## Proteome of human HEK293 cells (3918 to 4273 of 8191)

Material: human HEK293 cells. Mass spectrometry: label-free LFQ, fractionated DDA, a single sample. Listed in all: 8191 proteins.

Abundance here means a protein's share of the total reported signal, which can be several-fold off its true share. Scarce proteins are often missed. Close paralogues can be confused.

Sphingolipid delta(4)-desaturase DES1 (DEGS1) [O15121]: 19 ppm; Protein arginine N-methyltransferase 7 (PRMT7) [Q9NVM4]: 19 ppm; Trafficking protein particle complex subunit 12 (TRAPPC12) [Q8WVT3]: 19 ppm; Inhibitor of nuclear factor kappa-B kinase subunit alpha (CHUK) [O15111]: 19 ppm; Small ribosomal subunit protein mS33 (MRPS33) [Q9Y291]: 19 ppm; Gamma-tubulin complex component 5 (TUBGCP5) [Q96RT8]: 19 ppm; Nuclear receptor 2C2-associated protein (NR2C2AP) [Q86WQ0]: 19 ppm; Mitotic-spindle organizing protein 2B (MZT2B) [Q6NZ67]: 19 ppm; Eukaryotic translation initiation factor 4E transporter (EIF4ENIF1) [Q9NRA8]: 19 ppm; Intraflagellar transport protein 172 homolog (IFT172) [Q9UG01]: 19 ppm; Small integral membrane protein 12 (SMIM12) [Q96EX1]: 19 ppm; Protein C10 (C12orf57) [Q99622]: 19 ppm; Armadillo repeat-containing protein 8 (ARMC8) [Q8IUR7]: 19 ppm; 2-(3-amino-3-carboxypropyl)histidine synthase subunit 1 (DPH1) [Q9BZG8]: 19 ppm; tRNA (cytidine(32)/guanosine(34)-2'-O)-methyltransferase (FTSJ1) [Q9UET6]: 19 ppm; Beta-1-syntrophin (SNTB1) [Q13884]: 19 ppm.
Large ribosomal subunit protein bL33m (MRPL33) [O75394]: 19 ppm; Unconventional myosin-XVIIIb (MYO18B) [Q8IUG5]: 19 ppm; Anaphase-promoting complex subunit 4 (ANAPC4) [Q9UJX5]: 19 ppm; Actin-related protein 8 (ACTR8) [Q9H981]: 19 ppm; RILP-like protein 1 (RILPL1) [Q5EBL4]: 19 ppm; Spindlin-1 (SPIN1) [Q9Y657]: 19 ppm; Probable ATP-dependent RNA helicase DDX28 (DDX28) [Q9NUL7]: 19 ppm; 5'-3' exonuclease PLD3 (PLD3) [Q8IV08]: 19 ppm; TraB domain-containing protein (TRABD) [Q9H4I3]: 19 ppm; Protein canopy homolog 3 (CNPY3) [Q9BT09]: 19 ppm; Ribosomal protein S6 kinase alpha-5 (RPS6KA5) [O75582]: 19 ppm; Mitochondrial import inner membrane translocase subunit Tim17-B (TIMM17B) [O60830]: 19 ppm; MAGUK p55 subfamily member 2 (MPP2) [Q14168]: 19 ppm; Telomerase-binding protein EST1A (SMG6) [Q86US8]: 19 ppm; Uncharacterized protein KIAA1671 (KIAA1671) [Q9BY89]: 19 ppm; Junctional adhesion molecule C (JAM3) [Q9BX67]: 19 ppm.
Transcription factor Sp3 (SP3) [Q02447]: 19 ppm; Protein ecdysoneless homolog (ECD) [O95905]: 19 ppm; Guided entry of tail-anchored proteins factor CAMLG (CAMLG) [P49069]: 19 ppm; Small ribosomal subunit protein uS11m (MRPS11) [P82912]: 19 ppm; Threonylcarbamoyl-AMP synthase (YRDC) [Q86U90]: 19 ppm; Proteasome assembly chaperone 3 (PSMG3) [Q9BT73]: 19 ppm; Kinetochore protein Nuf2 (NUF2) [Q9BZD4]: 19 ppm; Multiple coagulation factor deficiency protein 2 (MCFD2) [Q8NI22]: 19 ppm; Vesicle transport protein SEC20 (BNIP1) [Q12981]: 19 ppm; Ribonuclease 3 (DROSHA) [Q9NRR4]: 19 ppm; 2-oxoisovalerate dehydrogenase subunit beta, mitochondrial (BCKDHB) [P21953]: 19 ppm; Acyl-CoA-binding domain-containing protein 6 (ACBD6) [Q9BR61]: 19 ppm; Engulfment and cell motility protein 2 (ELMO2) [Q96JJ3]: 19 ppm; Spindle and kinetochore-associated protein 3 (SKA3) [Q8IX90]: 19 ppm; Mitochondrial thiamine pyrophosphate carrier (SLC25A19) [Q9HC21]: 19 ppm; DNA/RNA-binding protein KIN17 (KIN) [O60870]: 19 ppm.
[Pyruvate dehydrogenase [acetyl-transferring]]-phosphatase 1, mitochondrial (PDP1) [Q9P0J1]: 19 ppm; Vitamin K-dependent gamma-carboxylase (GGCX) [A7YA96]: 19 ppm; Scavenger receptor class B member 1 (SCARB1) [Q8WTV0]: 19 ppm; RAD50-interacting protein 1 (RINT1) [Q6NUQ1]: 19 ppm; ZWINT [B4DP12]: 19 ppm; Rab GTPase-binding effector protein 2 (RABEP2) [Q9H5N1]: 19 ppm; Ragulator complex protein LAMTOR2 (LAMTOR2) [Q9Y2Q5]: 19 ppm; Pyruvate dehydrogenase phosphatase regulatory subunit, mitochondrial (PDPR) [Q8NCN5]: 19 ppm; EKC/KEOPS complex subunit LAGE3 (LAGE3) [Q14657]: 19 ppm; Zinc transporter ZIP10 (SLC39A10) [Q9ULF5]: 19 ppm; UDP-N-acetylglucosamine transferase subunit ALG13 (ALG13) [Q9NP73]: 19 ppm; BEN domain-containing protein 3 (BEND3) [Q5T5X7]: 19 ppm; Cadherin-2 (CDH2) [P19022]: 19 ppm; Dystrobrevin alpha (DTNA) [Q9Y4J8]: 19 ppm; Protein HIRA (HIRA) [P54198]: 19 ppm; Chromobox protein homolog 8 (CBX8) [Q9HC52]: 19 ppm.
Mediator of RNA polymerase II transcription subunit 27 (MED27) [Q6P2C8]: 18 ppm; Isoaspartyl peptidase/L-asparaginase (ASRGL1) [Q7L266]: 18 ppm; STING ER exit protein (STEEP1) [Q9H5V9]: 18 ppm; Proton-transporting V-type ATPase complex assembly regulator TMEM9 (TMEM9) [Q9P0T7]: 18 ppm; Adaptin ear-binding coat-associated protein 1 (NECAP1) [Q8NC96]: 18 ppm; Zinc finger protein 503 (ZNF503) [Q96F45]: 18 ppm; Receptor protein-tyrosine kinase (I6MBV4): 18 ppm; Septin-6 (SEPTIN6) [Q14141]: 18 ppm; Rho GTPase-activating protein 12 (ARHGAP12) [Q8IWW6]: 18 ppm; Coiled-coil domain-containing protein 8 (CCDC8) [Q9H0W5]: 18 ppm; Mothers against decapentaplegic homolog 2 (SMAD2) [Q15796]: 18 ppm; Ribonuclease P protein subunit p25-like protein (RPP25L) [Q8N5L8]: 18 ppm; Testis-specific Y-encoded-like protein 1 (TSPYL1) [Q9H0U9]: 18 ppm; Ninein (NIN) [Q8N4C6]: 18 ppm; Mediator of RNA polymerase II transcription subunit 15 (MED15) [Q96RN5]: 18 ppm; Riboflavin kinase (RFK) [Q969G6]: 18 ppm.
WD repeat-containing protein 81 (WDR81) [Q562E7]: 18 ppm; Kinesin-like protein KIF3B (KIF3B) [O15066]: 18 ppm; EH domain-containing protein 2 (EHD2) [Q9NZN4]: 18 ppm; ATPase family AAA domain-containing protein 5 (ATAD5) [Q96QE3]: 18 ppm; UDP-glucose 4-epimerase (GALE) [Q14376]: 18 ppm; Serine/threonine-protein kinase TAO3 (TAOK3) [Q9H2K8]: 18 ppm; tRNA-dihydrouridine(20) synthase [NAD(P)+]-like (DUS2) [Q9NX74]: 18 ppm; S-phase kinase-associated protein 2 (SKP2) [Q13309]: 18 ppm; Acetyl-coenzyme A synthetase, cytoplasmic (ACSS2) [Q9NR19]: 18 ppm; Protein deacetylase HDAC6 (HDAC6) [Q9UBN7]: 18 ppm; Sterol O-acyltransferase 1 (SOAT1) [P35610]: 18 ppm; Iron-sulfur cluster assembly enzyme ISCU (ISCU) [Q9H1K1]: 18 ppm; Conserved oligomeric Golgi complex subunit 3 (COG3) [Q96JB2]: 18 ppm; Integrator complex assembly factor WDR73 (WDR73) [Q6P4I2]: 18 ppm; Conserved oligomeric Golgi complex subunit 6 (COG6) [Q9Y2V7]: 18 ppm; Polycystin-1 (PKD1) [P98161]: 18 ppm.
Occludin (OCLN) [Q16625]: 18 ppm; Fibronectin type III and SPRY domain-containing protein 1 (FSD1) [Q9BTV5]: 18 ppm; GTPase HRas (HRAS) [P01112]: 18 ppm; Bifunctional UDP-N-acetylglucosamine 2-epimerase/N-acetylmannosamine kinase (GNE) [Q9Y223]: 18 ppm; Caspase-7 (CASP7) [P55210]: 18 ppm; Zinc finger protein RFP (TRIM27) [P14373]: 18 ppm; Large ribosomal subunit protein bL32m (MRPL32) [Q9BYC8]: 18 ppm; Tudor-interacting repair regulator protein (NUDT16L1) [Q9BRJ7]: 18 ppm; Protein furry homolog (FRY) [Q5TBA9]: 18 ppm; Kinetochore-associated protein NSL1 homolog (NSL1) [Q96IY1]: 18 ppm; Rap guanine nucleotide exchange factor 6 (RAPGEF6) [Q8TEU7]: 18 ppm; Striatin-interacting protein 1 (STRIP1) [Q5VSL9]: 18 ppm; Diphosphomevalonate decarboxylase (MVD) [P53602]: 18 ppm; Ribonuclease P protein subunit p40 (RPP40) [O75818]: 18 ppm; BolA-like protein 3 (BOLA3) [Q53S33]: 18 ppm; Phosphatidylinositol-3-phosphate phosphatase MTMR1 (MTMR1) [Q13613]: 18 ppm.
G patch domain-containing protein 11 (GPATCH11) [Q8N954]: 18 ppm; mRNA export factor GLE1 (GLE1) [Q53GS7]: 18 ppm; Ras GTPase-activating protein 1 (RASA1) [P20936]: 18 ppm; CD59 glycoprotein (CD59) [P13987]: 18 ppm; AP2-associated protein kinase 1 (AAK1) [Q2M2I8]: 18 ppm; DNA-3-methyladenine glycosylase (MPG) [P29372]: 18 ppm; Nonsense-mediated mRNA decay factor SMG9 (SMG9) [Q9H0W8]: 18 ppm; N-alpha-acetyltransferase 30 (NAA30) [Q147X3]: 18 ppm; Short-chain specific acyl-CoA dehydrogenase, mitochondrial (ACADS) [P16219]: 18 ppm; E3 ubiquitin-protein ligase MARCHF5 (MARCHF5) [Q9NX47]: 18 ppm; Zinc finger protein 579 (ZNF579) [Q8NAF0]: 18 ppm; Vacuolar-sorting protein SNF8 (SNF8) [Q96H20]: 18 ppm; Spermatogenesis-defective protein 39 homolog (VIPAS39) [Q9H9C1]: 18 ppm; Formin-like protein 2 (FMNL2) [Q96PY5]: 18 ppm; G2/mitotic-specific cyclin-B2 (CCNB2) [O95067]: 18 ppm; HAUS augmin-like complex subunit 3 (HAUS3) [Q68CZ6]: 18 ppm.
E3 ubiquitin-protein ligase Hakai (CBLL1) [Q75N03]: 18 ppm; Peptidyl-prolyl cis-trans isomerase FKBP2 (FKBP2) [P26885]: 18 ppm; Ubiquitin carboxyl-terminal hydrolase 4 (USP4) [Q13107]: 18 ppm; Protein zwilch homolog (ZWILCH) [Q9H900]: 18 ppm; Protein TANC1 (TANC1) [Q9C0D5]: 18 ppm; Ubiquitin-related modifier 1 (URM1) [Q9BTM9]: 18 ppm; Ribosomal RNA processing protein 36 homolog (RRP36) [Q96EU6]: 18 ppm; DNA repair endonuclease XPF (ERCC4) [Q92889]: 18 ppm; Cytoplasmic FMR1-interacting protein 2 (CYFIP2) [Q96F07]: 18 ppm; Ubiquitin carboxyl-terminal hydrolase 1 (USP1) [O94782]: 18 ppm; Transforming acidic coiled-coil-containing protein 1 (TACC1) [O75410]: 18 ppm; Methylcrotonoyl-CoA carboxylase subunit alpha, mitochondrial (MCCC1) [Q96RQ3]: 18 ppm; ADP-ribosylation factor-like protein 2-binding protein (ARL2BP) [Q9Y2Y0]: 18 ppm; Probable ATP-dependent RNA helicase DDX59 (DDX59) [Q5T1V6]: 18 ppm; Serine/Arginine-related protein 53 (RSRC1) [Q96IZ7]: 18 ppm; Charged multivesicular body protein 2a (CHMP2A) [O43633]: 18 ppm.
Histone-lysine N-methyltransferase, H3 lysine-36 specific (NSD1) [Q96L73]: 18 ppm; TBC1 domain family member 5 (TBC1D5) [Q92609]: 18 ppm; HAUS augmin-like complex subunit 4 (HAUS4) [Q9H6D7]: 18 ppm; Transcriptional coactivator YAP1 (YAP1) [P46937]: 18 ppm; Pentatricopeptide repeat-containing protein 1, mitochondrial (PTCD1) [O75127]: 18 ppm; Ectonucleotide pyrophosphatase/phosphodiesterase family member 1 (ENPP1) [P22413]: 18 ppm; Dihydroorotate dehydrogenase (quinone), mitochondrial (DHODH) [Q02127]: 18 ppm; Epidermal growth factor receptor (EGFR) [P00533]: 18 ppm; Lysosomal Pro-X carboxypeptidase (PRCP) [P42785]: 18 ppm; E3 ubiquitin-protein ligase AMFR (AMFR) [Q9UKV5]: 17 ppm; Myotubularin-related protein 12 (MTMR12) [Q9C0I1]: 17 ppm; Dynamin-binding protein (DNMBP) [Q6XZF7]: 17 ppm; tRNA:m(4)X modification enzyme TRM13 homolog (TRMT13) [Q9NUP7]: 17 ppm; Iron-sulfur cluster assembly 2 homolog, mitochondrial (ISCA2) [Q86U28]: 17 ppm; Tyrosine-protein phosphatase non-receptor type 2 (PTPN2) [P17706]: 17 ppm; Integrator complex subunit 5 (INTS5) [Q6P9B9]: 17 ppm.
COMM domain-containing protein 8 (COMMD8) [Q9NX08]: 17 ppm; DNA polymerase beta (POLB) [P06746]: 17 ppm; Telomerase Cajal body protein 1 (WRAP53) [Q9BUR4]: 17 ppm; Guanine nucleotide exchange factor VAV2 (VAV2) [P52735]: 17 ppm; HIG1 domain family member 1A, mitochondrial (HIGD1A) [Q9Y241]: 17 ppm; Cytochrome c oxidase assembly protein COX20, mitochondrial (COX20) [Q5RI15]: 17 ppm; Sestrin-2 (SESN2) [P58004]: 17 ppm; BRI3-binding protein (BRI3BP) [Q8WY22]: 17 ppm; Grancalcin (GCA) [P28676]: 17 ppm; Zinc finger CCCH domain-containing protein 7B (ZC3H7B) [Q9UGR2]: 17 ppm; Large ribosomal subunit protein uL2m (MRPL2) [Q5T653]: 17 ppm; Ankyrin repeat and MYND domain-containing protein 2 (ANKMY2) [Q8IV38]: 17 ppm; ER lumen protein-retaining receptor 1 (KDELR1) [P24390]: 17 ppm; Erythroid differentiation-related factor 1 (EDRF1) [Q3B7T1]: 17 ppm; Alpha-1,6-mannosyl-glycoprotein 2-beta-N-acetylglucosaminyltransferase (MGAT2) [Q10469]: 17 ppm; Ras-related protein Rap-2c (RAP2C) [Q9Y3L5]: 17 ppm.
Methionine synthase reductase (MTRR) [Q9UBK8]: 17 ppm; Glycerol kinase (GK/GK3) [P32189]: 17 ppm; Dephospho-CoA kinase domain-containing protein (DCAKD) [Q8WVC6]: 17 ppm; Protein YIPF6 (YIPF6) [Q96EC8]: 17 ppm; ER membrane protein complex subunit 4 (EMC4) [Q5J8M3]: 17 ppm; Retinol dehydrogenase 13 (RDH13) [Q8NBN7]: 17 ppm; Serine incorporator 1 (SERINC1) [Q9NRX5]: 17 ppm; E3 ubiquitin-protein ligase RNF113A (RNF113A) [O15541]: 17 ppm; Sulfiredoxin-1 (SRXN1) [Q9BYN0]: 17 ppm; Heat shock factor protein 1 (HSF1) [Q00613]: 17 ppm; Iron-responsive element-binding protein 2 (IREB2) [P48200]: 17 ppm; HEAT repeat-containing protein 5B (HEATR5B) [Q9P2D3]: 17 ppm; FERM, ARHGEF and pleckstrin domain-containing protein 2 (FARP2) [O94887]: 17 ppm; Serine/threonine-protein kinase 38-like (STK38L) [Q9Y2H1]: 17 ppm; Cyclin-dependent kinase 4 inhibitor C (CDKN2C) [P42773]: 17 ppm; FERM, ARHGEF and pleckstrin domain-containing protein 1 (FARP1) [Q9Y4F1]: 17 ppm.
Protein phosphatase 1 regulatory subunit 21 (PPP1R21) [Q6ZMI0]: 17 ppm; Rho guanine nucleotide exchange factor 10 (ARHGEF10) [O15013]: 17 ppm; Retinoic acid receptor RXR-beta (RXRB) [P28702]: 17 ppm; TP53-regulated inhibitor of apoptosis 1 (TRIAP1) [O43715]: 17 ppm; Probable tRNA(His) guanylyltransferase (THG1L) [Q9NWX6]: 17 ppm; Nucleotide triphosphate diphosphatase NUDT15 (NUDT15) [Q9NV35]: 17 ppm; Cohesin subunit SA-1 (STAG1) [Q8WVM7]: 17 ppm; Non-structural maintenance of chromosomes element 3 homolog (NSMCE3) [Q96MG7]: 17 ppm; Acetyl-coenzyme A synthetase 2-like, mitochondrial (ACSS1) [Q9NUB1]: 17 ppm; Mitochondrial carrier homolog 1 (MTCH1) [Q9NZJ7]: 17 ppm; PAN2-PAN3 deadenylation complex catalytic subunit PAN2 (PAN2) [Q504Q3]: 17 ppm; Carbonic anhydrase-related protein (CA8) [P35219]: 17 ppm; Actin-related protein 2/3 complex subunit 1B (ARPC1B) [O15143]: 17 ppm; Isochorismatase domain-containing protein 2 (ISOC2) [Q96AB3]: 17 ppm; Probable E3 ubiquitin-protein ligase HECTD4 (HECTD4) [Q9Y4D8]: 17 ppm; V-type proton ATPase subunit S1 (ATP6AP1) [Q15904]: 17 ppm.
DENN domain-containing protein 4C (DENND4C) [Q5VZ89]: 17 ppm; NF-kappa-B-activating protein (NKAP) [Q8N5F7]: 17 ppm; Probable arginine--tRNA ligase, mitochondrial (RARS2) [Q5T160]: 17 ppm; Axin interactor, dorsalization-associated protein (AIDA) [Q96BJ3]: 17 ppm; Arpin (C15orf38-AP3S2) [A0A0A6YYH1]: 17 ppm; Protein CASC3 (CASC3) [O15234]: 17 ppm; Protein Mis18-alpha (MIS18A) [Q9NYP9]: 17 ppm; Piezo-type mechanosensitive ion channel component 1 (PIEZO1) [Q92508]: 17 ppm; Histone deacetylase 4 (HDAC4) [P56524]: 17 ppm; Echinoderm microtubule-associated protein-like 1 (EML1) [O00423]: 17 ppm; Glutamyl aminopeptidase (ENPEP) [Q07075]: 17 ppm; Leukocyte receptor cluster member 8 (LENG8) [Q96PV6]: 17 ppm; Glutamine amidotransferase-like class 1 domain-containing protein 1 (GATD1) [Q8NB37]: 17 ppm; Deoxyribonuclease-2-alpha (DNASE2) [O00115]: 17 ppm; WD repeat-containing protein 91 (WDR91) [A4D1P6]: 17 ppm; Proline-rich protein 12 (PRR12) [Q9ULL5]: 17 ppm.
UPF0489 protein C5orf22 (C5orf22) [Q49AR2]: 17 ppm; ATP synthase mitochondrial F1 complex assembly factor 2 (ATPAF2) [Q8N5M1]: 17 ppm; Mediator of RNA polymerase II transcription subunit 16 (MED16) [Q9Y2X0]: 17 ppm; E3 ubiquitin-protein ligase XIAP (XIAP) [P98170]: 17 ppm; Band 4.1-like protein 5 (EPB41L5) [Q9HCM4]: 17 ppm; Diacylglycerol lipase-beta (DAGLB) [Q8NCG7]: 17 ppm; Myotubularin-related protein 9 (MTMR9) [Q96QG7]: 17 ppm; Peroxisomal bifunctional enzyme (EHHADH) [Q08426]: 17 ppm; Syntaxin-18 (STX18) [Q9P2W9]: 17 ppm; Menin (MEN1) [O00255]: 17 ppm; Centromere protein C (CENPC) [Q03188]: 17 ppm; Protein spinster homolog 1 (SPNS1) [Q9H2V7]: 17 ppm; NAD-capped RNA hydrolase NUDT12 (NUDT12) [Q9BQG2]: 17 ppm; Transcription and mRNA export factor ENY2 (ENY2) [Q9NPA8]: 17 ppm; Separin (ESPL1) [Q14674]: 17 ppm; Sororin (CDCA5) [Q96FF9]: 17 ppm.
Ataxin-7-like protein 3B (ATXN7L3B) [Q96GX2]: 17 ppm; E3 ubiquitin-protein transferase RMND5A (RMND5A) [Q9H871]: 17 ppm; Charged multivesicular body protein 1a (CHMP1A) [Q9HD42]: 17 ppm; Membralin (TMEM259) [Q4ZIN3]: 17 ppm; Calponin-2 (CNN2) [Q99439]: 17 ppm; Tetraspanin-6 (TSPAN6) [O43657]: 17 ppm; Nischarin (NISCH) [Q9Y2I1]: 17 ppm; Zinc finger protein 574 (ZNF574) [Q6ZN55]: 17 ppm; Volume-regulated anion channel subunit LRRC8A (LRRC8A) [Q8IWT6]: 17 ppm; Required for meiotic nuclear division protein 1 homolog (RMND1) [Q9NWS8]: 17 ppm; DNA polymerase subunit gamma-2 (POLG2) [Q9UHN1]: 17 ppm; Protein C-mannosyl-transferase DPY19L1 (DPY19L1) [Q2PZI1]: 17 ppm; Serine/threonine-protein phosphatase 6 regulatory ankyrin repeat subunit C (ANKRD52) [Q8NB46]: 17 ppm; Ubiquitin-conjugating enzyme E2 R1 (CDC34) [P49427]: 17 ppm; Dolichyl pyrophosphate Man9GlcNAc2 alpha-1,3-glucosyltransferase (ALG6) [Q9Y672]: 17 ppm; Epididymis luminal protein 213 (HEL-213) [V9HW34]: 17 ppm.
Heat shock factor-binding protein 1 (HSBP1) [O75506]: 16 ppm; Centriole and centriolar satellite protein OFD1 (OFD1) [O75665]: 16 ppm; AP-2 complex subunit sigma (AP2S1) [P53680]: 16 ppm; Neural cell adhesion molecule L1 (L1CAM) [P32004]: 16 ppm; Syntaxin-16 (STX16) [O14662]: 16 ppm; Stromal cell-derived factor 2 (SDF2) [Q99470]: 16 ppm; NFATC2-interacting protein (NFATC2IP) [Q8NCF5]: 16 ppm; Arginine/serine-rich protein PNISR (PNISR) [Q8TF01]: 16 ppm; tRNA-splicing endonuclease subunit Sen2 (TSEN2) [Q8NCE0]: 16 ppm; Death domain-associated protein 6 (DAXX) [Q9UER7]: 16 ppm; Ras-related protein Rab-5A (RAB5A) [P20339]: 16 ppm; Calmodulin-regulated spectrin-associated protein 3 (CAMSAP3) [Q9P1Y5]: 16 ppm; Zinc finger protein 384 (ZNF384) [Q8TF68]: 16 ppm; Lysine-specific demethylase 5A (KDM5A) [P29375]: 16 ppm; DNA-binding protein REPIN1 (REPIN1) [Q9BWE0]: 16 ppm; Leucine-rich repeat-containing protein 41 (LRRC41) [Q15345]: 16 ppm.
RNA-binding motif, single-stranded-interacting protein 2 (RBMS2) [Q15434]: 16 ppm; Evolutionarily conserved signaling intermediate in Toll pathway, mitochondrial (ECSIT) [Q9BQ95]: 16 ppm; TNF receptor-associated factor 6 (TRAF6) [Q9Y4K3]: 16 ppm; Protein ITPRID2 (ITPRID2) [P28290]: 16 ppm; Histidine--tRNA ligase, mitochondrial (HARS2) [P49590]: 16 ppm; Protein-tyrosine-phosphatase (PTPRK) [Q86WJ2]: 16 ppm; Interferon regulatory factor 3a (IRF3) [E2GIM5]: 16 ppm; Ubiquitin-associated domain-containing protein 2 (UBAC2) [Q8NBM4]: 16 ppm; SWI/SNF-related matrix-associated actin-dependent regulator of chromatin subfamily A-like protein 1 (SMARCAL1) [Q9NZC9]: 16 ppm; TOX high mobility group box family member 4 (TOX4) [O94842]: 16 ppm; PAXIP1-associated glutamate-rich protein 1 (PAGR1) [Q9BTK6]: 16 ppm; Lipolysis-stimulated lipoprotein receptor (LSR) [Q86X29]: 16 ppm; Guanine nucleotide exchange factor MSS4 (RABIF) [P47224]: 16 ppm; Transmembrane and ubiquitin-like domain-containing protein 1 (TMUB1) [Q9BVT8]: 16 ppm; Leukocyte receptor cluster member 9 (LENG9) [A0A087WVD1]: 16 ppm; IMPACT [A0A024RC24]: 16 ppm.
Dynein light chain Tctex-type 1 (DYNLT1) [P63172]: 16 ppm; Sodium-coupled neutral amino acid symporter 2 (SLC38A2) [Q96QD8]: 16 ppm; FHF complex subunit HOOK interacting protein 2A (FHIP2A) [Q5W0V3]: 16 ppm; FAD-dependent oxidoreductase domain-containing protein 1 (FOXRED1) [Q96CU9]: 16 ppm; Mitogen-activated protein kinase kinase kinase 20 (MAP3K20) [Q9NYL2]: 16 ppm; Zinc finger protein 428 (ZNF428) [Q96B54]: 16 ppm; Ubiquinone biosynthesis monooxygenase COQ6, mitochondrial (COQ6) [Q9Y2Z9]: 16 ppm; Phosphatidylinositol-3,5-bisphosphate 3-phosphatase MTMR6 (MTMR6) [Q9Y217]: 16 ppm; Calcium-transporting ATPase type 2C member 1 (ATP2C1) [P98194]: 16 ppm; Collagen alpha-1(XIV) chain (COL14A1) [Q05707]: 16 ppm; Large ribosomal subunit protein mL54 (MRPL54) [Q6P161]: 16 ppm; Solute carrier family 2, facilitated glucose transporter member 1 (SLC2A1) [P11166]: 16 ppm; Maspardin (SPG21) [Q9NZD8]: 16 ppm; Mitochondrial import inner membrane translocase subunit Tim29 (TIMM29) [Q9BSF4]: 16 ppm; GPALPP motifs-containing protein 1 (GPALPP1) [Q8IXQ4]: 16 ppm; Serine/threonine-protein kinase A-Raf (ARAF) [P10398]: 16 ppm.
Histone deacetylase 3 (HDAC3) [O15379]: 16 ppm; Coiled-coil domain-containing protein 9 (CCDC9) [Q9Y3X0]: 16 ppm; Golgi pH regulator B (GPR89B/GPR89A) [P0CG08]: 16 ppm; Echinoderm microtubule-associated protein-like 3 (EML3) [Q32P44]: 16 ppm; BRCA1-associated protein (BRAP) [Q7Z569]: 16 ppm; Ubiquitin-like protein 7 (UBL7) [Q96S82]: 16 ppm; Small kinetochore-associated protein (KNSTRN) [Q9Y448]: 16 ppm; Serine/threonine-protein kinase VRK3 (VRK3) [Q8IV63]: 16 ppm; Serine/threonine-protein kinase Chk1 (CHEK1) [O14757]: 16 ppm; Trafficking protein particle complex subunit 5 (TRAPPC5) [Q8IUR0]: 16 ppm; NBAS subunit of NRZ tethering complex (NBAS) [A2RRP1]: 16 ppm; SWI/SNF-related matrix-associated actin-dependent regulator of chromatin subfamily A member 1 (SMARCA1) [P28370]: 16 ppm; YEATS domain-containing protein 2 (YEATS2) [Q9ULM3]: 16 ppm; Desmocollin-2 (DSC2) [Q02487]: 16 ppm; CUE domain-containing protein 2 (CUEDC2) [Q9H467]: 16 ppm; Ataxin-3 (ATXN3) [P54252]: 16 ppm.
Peroxisomal ATPase PEX1 (PEX1) [O43933]: 16 ppm; Nuclear exosome regulator NRDE2 (NRDE2) [Q9H7Z3]: 16 ppm; Ral GTPase-activating protein subunit alpha-1 (RALGAPA1) [Q6GYQ0]: 16 ppm; Armadillo repeat-containing protein 10 (ARMC10) [Q8N2F6]: 16 ppm; Leucine-rich repeat and calponin homology domain-containing protein 2 (LRCH2) [Q5VUJ6]: 16 ppm; SH3 and PX domain-containing protein 2B (SH3PXD2B) [A1X283]: 16 ppm; Interferon-induced protein with tetratricopeptide repeats 5 (IFIT5) [Q13325]: 16 ppm; Focadhesin (FOCAD) [Q5VW36]: 16 ppm; Zinc finger MIZ domain-containing protein 1 (ZMIZ1) [Q9ULJ6]: 16 ppm; NCK-interacting protein with SH3 domain (NCKIPSD) [Q9NZQ3]: 16 ppm; Arginine/serine-rich coiled-coil protein 2 (RSRC2) [Q7L4I2]: 16 ppm; tRNA (adenine(58)-N(1))-methyltransferase catalytic subunit TRMT61A (TRMT61A) [Q96FX7]: 16 ppm; AN1-type zinc finger protein 1 (ZFAND1) [Q8TCF1]: 16 ppm; Ribonucleoside-diphosphate reductase subunit M2 B (RRM2B) [Q7LG56]: 16 ppm; Ethylmalonyl-CoA decarboxylase (ECHDC1) [Q9NTX5]: 16 ppm; NPC intracellular cholesterol transporter 2 (NPC2) [P61916]: 16 ppm.
GPI-anchor transamidase component GPAA1 (GPAA1) [O43292]: 16 ppm; Protein FAM118B (FAM118B) [Q9BPY3]: 16 ppm; Synergin gamma (SYNRG) [Q9UMZ2]: 16 ppm; Rab-like protein 3 (RABL3) [Q5HYI8]: 16 ppm; Translation factor GUF1, mitochondrial (GUF1) [Q8N442]: 16 ppm; SWI/SNF-related matrix-associated actin-dependent regulator of chromatin subfamily E member 1-related (HMG20B) [Q9P0W2]: 16 ppm; Ubiquitin thioesterase OTU1 (YOD1) [Q5VVQ6]: 16 ppm; DmX-like protein 2 (DMXL2) [Q8TDJ6]: 16 ppm; Serine/threonine-protein kinase 38 (STK38) [Q15208]: 16 ppm; Acidic fibroblast growth factor intracellular-binding protein (FIBP) [O43427]: 16 ppm; Kinesin heavy chain isoform 5A (KIF5A) [Q12840]: 15 ppm; CCR4-NOT transcription complex subunit 11 (CNOT11) [Q9UKZ1]: 15 ppm; Ras-related protein Rab-24 (RAB24) [Q969Q5]: 15 ppm; Transcriptional adapter 3 (TADA3) [O75528]: 15 ppm; Endoplasmic reticulum mannosyl-oligosaccharide 1,2-alpha-mannosidase (MAN1B1) [Q9UKM7]: 15 ppm; Tyrosine-protein phosphatase non-receptor type 9 (PTPN9) [P43378]: 15 ppm.
Cysteine protease ATG4C (ATG4C) [Q96DT6]: 15 ppm; Replication termination factor 2 (RTF2) [Q9BY42]: 15 ppm; Torsin-1A (TOR1A) [O14656]: 15 ppm; Protein zyg-11 homolog B (ZYG11B) [Q9C0D3]: 15 ppm.